## Putative ring-cleaving dioxygenase MhqO (mhqO), Bacillus subtilis [P96693]

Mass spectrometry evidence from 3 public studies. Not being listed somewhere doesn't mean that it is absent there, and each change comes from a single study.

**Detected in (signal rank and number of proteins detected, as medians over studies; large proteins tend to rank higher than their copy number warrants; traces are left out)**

spores and germinating cells | #720 of 1500 (1 study)
pellicle biofilm | #1600 of 2500 (1 study)

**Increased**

60 min at 54 °C vs before heat shock, wild type [Bacillus subtilis cultures grown in LB medium at 37 °C]: quantified only in WT 60 min (n=3)